# Chlamydomonas reinhardtii PURA – Adenylosuccinate synthetase, chloroplastic

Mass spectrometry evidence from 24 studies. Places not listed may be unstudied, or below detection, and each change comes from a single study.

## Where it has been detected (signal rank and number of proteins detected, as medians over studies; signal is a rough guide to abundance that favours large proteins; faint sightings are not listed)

  cultured cells [no. 240 of 2300 (21 studies, middle half 190 to 320)]

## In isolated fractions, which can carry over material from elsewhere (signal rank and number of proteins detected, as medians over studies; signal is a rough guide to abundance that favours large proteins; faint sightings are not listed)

  cultured cells, culture medium [no. 150 of 690 (1 study)]
  cultured cells, thylakoids [no. 570 of 2200 (1 study)]

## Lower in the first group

  0.2 M NaCl for 18 h vs time-matched control without added NaCl [cultures of Chlamydomonas reinhardtii low-starch strain CC-4325 sta1-1 grown in TAP medium]: 1.3-fold (n=2)

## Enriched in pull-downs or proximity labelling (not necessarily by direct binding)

  HA-tagged uL5 pull-down (chloramphenicol) vs untagged control pull-down [anti-HA pull-downs from Chlamydomonas reinhardtii cells]: 7.3-fold (n=3)
  HA-tagged uS3 pull-down (chloramphenicol) vs wild-type untagged control pull-down [anti-HA pull-downs from Chlamydomonas reinhardtii cells]: 8.8-fold (n=3)